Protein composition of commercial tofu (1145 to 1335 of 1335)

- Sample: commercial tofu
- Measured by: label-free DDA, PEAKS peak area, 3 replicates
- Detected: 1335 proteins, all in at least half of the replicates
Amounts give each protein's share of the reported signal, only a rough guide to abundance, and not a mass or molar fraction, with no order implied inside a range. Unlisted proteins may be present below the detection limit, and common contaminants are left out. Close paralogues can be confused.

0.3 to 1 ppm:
symbol	protein
ACPD	Stearoyl-[acyl-carrier-protein] 9-desaturase, chloroplastic
ALDH18B2	Delta-1-pyrroline-5-carboxylate synthase
CHI1B1	Chalcone--flavanone isomerase 1B-1
CHI1B2	Chalcone--flavanone isomerase 1B-2
CHI2-B	Chalcone--flavanone isomerase 2-B
GF14B	14-3-3-like protein B
GLYMA_01G055500	Uncharacterized protein
GLYMA_01G225200	Long-chain-fatty-acid--CoA ligase
GLYMA_02G016900	DUF538 domain-containing protein
GLYMA_02G241100	UTP--glucose-1-phosphate uridylyltransferase
GLYMA_03G176400	ATP phosphoribosyltransferase
GLYMA_03G177400	Large ribosomal subunit protein uL4 C-terminal domain-containing protein
GLYMA_03G246300	ribose-5-phosphate isomerase
GLYMA_03G246900	EF-hand domain-containing protein
GLYMA_04G099900	14-3-3 domain-containing protein
GLYMA_04G228400	Sigma 54 modulation/S30EA ribosomal protein C-terminal domain-containing protein
GLYMA_05G067600	Actin
GLYMA_05G156900	TOG domain-containing protein
GLYMA_05G172900	phenylalanine--tRNA ligase
GLYMA_05G211500	monodehydroascorbate reductase (NADH)
GLYMA_06G032500	Glucose-6-phosphate isomerase
GLYMA_06G101500	14-3-3 domain-containing protein
GLYMA_06G114700	Thioredoxin domain-containing protein
GLYMA_06G155700	F-box domain-containing protein
GLYMA_06G225800	Nucleoid-associated protein
GLYMA_06G275700	Aspartate aminotransferase
GLYMA_07G019900	glyoxylate reductase (NADP(+))
GLYMA_07G140200	glutathione transferase
GLYMA_07G152400	Uncharacterized protein
GLYMA_07G228100	GOLD domain-containing protein
GLYMA_08G107800	ACT domain-containing protein
GLYMA_08G111000	Beta-galactosidase
GLYMA_09G032900	Uncharacterized protein
GLYMA_10G258500	40S ribosomal protein S29
GLYMA_11G079600	SKP1-like protein
GLYMA_11G192500	Large ribosomal subunit protein bL9c
GLYMA_12G172800	Protein disulfide-isomerase
GLYMA_12G181400	C2H2-type domain-containing protein
GLYMA_13G055200	Eukaryotic translation initiation factor 3 subunit M
GLYMA_13G158200	Phytocyanin domain-containing protein
GLYMA_13G320500	NAD-dependent epimerase/dehydratase domain-containing protein
GLYMA_13G357700	Thioredoxin domain-containing protein
GLYMA_16G092800	60S ribosomal protein L13a
GLYMA_17G077500	Clp R domain-containing protein
GLYMA_19G228800	GTP-binding protein SAR1A
GLYMA_20G089400	Eukaryotic translation initiation factor 3 subunit M
GLYMA_20G130000	Plant basic secretory protein (BSP) family protein
GLYMA_20G183700	Cysteine proteinase
GMCP3	Cysteine proteinase
IDH1	Isocitrate dehydrogenase [NADP]
IF7GT5	Glycosyltransferase
LOC100125585	Acyl-CoA oxidase
LOC100137078	Uncharacterized protein
LOC100305601	NAD(P)H dehydrogenase (quinone)
LOC100305829	U6 snRNA-associated Sm-like protein LSm8
LOC100305958	Ribosomal protein L35A
LOC100499803	V-type proton ATPase subunit G
LOC100499808	Uncharacterized protein
LOC100499866	GOLD domain-containing protein
LOC100500215	Tubulin-specific chaperone A
LOC100500691	4-hydroxy-4-methyl-2-oxoglutarate aldolase
LOC100526984	NADH dehydrogenase [ubiquinone] 1 alpha subcomplex subunit 5 mitochondrial
LOC100527325	40S ribosomal protein S8
LOC100527754	Large ribosomal subunit protein uL23 N-terminal domain-containing protein
LOC100775942	Fe2OG dioxygenase domain-containing protein
LOC100777319	Uncharacterized protein
LOC100777365	PCI domain-containing protein
LOC100777508	DUF639 domain-containing protein
LOC100777558	cinnamyl-alcohol dehydrogenase
LOC100778178	OBG-type G domain-containing protein
LOC100778421	Saposin B-type domain-containing protein
LOC100778995	Glycosyltransferase
LOC100780391	Adenosine kinase
LOC100780778	ATP synthase F1 complex delta/epsilon subunit N-terminal domain-containing protein
LOC100780790	MGS-like domain-containing protein
LOC100780914	Cytochrome b5 heme-binding domain-containing protein
LOC100781197	UDP-glucose 6-dehydrogenase
LOC100782004	Dihydrolipoyl dehydrogenase
LOC100782451	Casein kinase substrate phosphoprotein PP28 domain-containing protein
LOC100782567	Malate dehydrogenase
LOC100782688	Aconitase A/isopropylmalate dehydratase small subunit swivel domain-containing protein
LOC100782796	Nucleoid-associated protein
LOC100783774	Phosphotransferase
LOC100785534	Large ribosomal subunit protein uL23 N-terminal domain-containing protein
LOC100785544	Uncharacterized protein
LOC100786456	Tropinone reductase I
LOC100786533	Eukaryotic translation initiation factor 3 subunit L
LOC100786683	BAG domain-containing protein
LOC100786744	Fibronectin type III-like domain-containing protein
LOC100787194	tryptophan--tRNA ligase
LOC100787551	ATP citrate synthase
LOC100787600	TOG domain-containing protein
LOC100788032	DEAD-box ATP-dependent RNA helicase 8
LOC100788630	Peptidase A1 domain-containing protein
LOC100788783	Seipin 1A
LOC100790627	Acyl-coenzyme A oxidase
LOC100791511	Peptidase A1 domain-containing protein
LOC100792326	7 8-dihydroneopterin aldolase
LOC100792329	Adenylosuccinate synthetase chloroplastic
LOC100792467	Uncharacterized protein
LOC100792647	Uncharacterized protein
LOC100793134	VHS domain-containing protein
LOC100793968	N-acetyltransferase domain-containing protein
LOC100794049	Carbohydrate-binding-like fold protein
LOC100794368	UDP-glucose 6-dehydrogenase
LOC100794878	Dynamin-related protein 1E
LOC100796742	Cytochrome c domain-containing protein
LOC100796947	folate gamma-glutamyl hydrolase
LOC100797267	Importin subunit alpha
LOC100797369	Mitochondrial outer membrane protein porin 6
LOC100797559	Enoyl reductase (ER) domain-containing protein
LOC100798407	Pyruvate dehydrogenase E1 component subunit beta
LOC100798788	Strictosidine synthase conserved region domain-containing protein
LOC100799433	E1 ubiquitin-activating enzyme
LOC100799931	Purple acid phosphatase
LOC100800039	RNA helicase
LOC100800203	Water stress and hypersensitive response domain-containing protein
LOC100800438	MI domain-containing protein
LOC100800847	alpha,alpha-trehalose-phosphate synthase (UDP-forming)
LOC100801598	Aspartic proteinase
LOC100802094	Alpha-mannosidase
LOC100802931	AB hydrolase-1 domain-containing protein
LOC100803110	U2A'/phosphoprotein 32 family A C-terminal domain-containing protein
LOC100803887	Aminotransferase class I/classII domain-containing protein
LOC100804685	J domain-containing protein
LOC100805445	Importin N-terminal domain-containing protein
LOC100807623	Electron transfer flavoprotein-ubiquinone oxidoreductase
LOC100807779	ATP-dependent (S)-NAD(P)H-hydrate dehydratase
LOC100807885	J domain-containing protein
LOC100808163	Peptidase A1 domain-containing protein
LOC100809324	non-specific serine/threonine protein kinase
LOC100809988	Peptidase A1 domain-containing protein
LOC100811054	Folylpolyglutamate synthase
LOC100811513	Pyruvate dehydrogenase E1 component subunit beta
LOC100811898	FAD-binding PCMH-type domain-containing protein
LOC100811958	Prohibitin
LOC100812330	Alpha-galactosidase
LOC100812978	PABS domain-containing protein
LOC100814149	Coatomer subunit gamma
LOC100814223	Ent-kaurene oxidase
LOC100815729	MI domain-containing protein
LOC100816038	argininosuccinate synthase
LOC100816288	Uncharacterized protein
LOC100816406	Glycine-rich protein
LOC100816539	Ig-like domain-containing protein
LOC100816810	6-phosphogluconate dehydrogenase NADP-binding domain-containing protein
LOC100817405	Tropinone reductase I
LOC100818326	RNA helicase
LOC100819843	UDP-glucuronate decarboxylase
LOC100819919	monodehydroascorbate reductase (NADH)
LOC547735	acetyl-CoA C-acyltransferase
PDIL-3b	Protein disulfide isomerase L-3b
PM16	Late-embryogenesis abundant protein
Q43463	Ras-related protein Rab7
rpl16	Large ribosomal subunit protein uL16c
TUFB1	Elongation factor Tu, chloroplastic
VSPA	Stem 28 kDa glycoprotein

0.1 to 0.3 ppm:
gene	protein name
GLYMA_02G186900	EF-hand domain-containing protein
GLYMA_08G160500	Isocitrate dehydrogenase
GLYMA_11G039900	PH domain-containing protein
GLYMA_11G091800	Zinc finger CHCC-type domain-containing protein
GLYMA_11G230000	Phosphoinositide phospholipase C
GLYMA_12G027300	Enoyl-[acyl-carrier-protein] reductase (NADH)
GLYMA_12G078400	DNA damage-binding protein 1
GLYMA_14G115200	UDP-glucose 6-dehydrogenase
GLYMA_15G073200	Stress-related protein
GLYMA_19G119000	NADH-cytochrome b5 reductase
GLYMA_20G148800	Carbamoyl-phosphate synthase (glutamine-hydrolyzing)
LOC100527237	Uncharacterized protein
LOC100776325	UBR-type domain-containing protein
LOC100778473	Glutathione synthetase
LOC100778773	Peptidase M16C associated domain-containing protein
LOC100778853	Coatomer subunit alpha
LOC100787885	EF-hand domain-containing protein
LOC100788421	Pyruvate phosphate dikinase AMP/ATP-binding domain-containing protein
LOC100794483	Bacterial surface antigen (D15) domain-containing protein
LOC100797897	UDP-glucose:glycoprotein glucosyltransferase
LOC100798014	Aminopeptidase
LOC100803176	Dihydrolipoyl dehydrogenase
LOC100803327	Sigma 54 modulation/S30EA ribosomal protein C-terminal domain-containing protein
LOC100803679	Uncharacterized protein
LOC100803793	Protein transport protein SEC23
LOC100809310	Tocopherol cyclase
LOC100814941	glycerophosphodiester phosphodiesterase
LOC100815210	dihydroorotase
LOC100816688	Isocitrate dehydrogenase
LOC100816737	Pyruvate dehydrogenase E1 component subunit alpha
LOC100817492	E1 ubiquitin-activating enzyme
LOC732566	Homoserine dehydrogenase
P37228	Malate dehydrogenase, glyoxysomal

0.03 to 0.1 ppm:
gene	protein
GLYMA_09G038000	Dihydrolipoyl dehydrogenase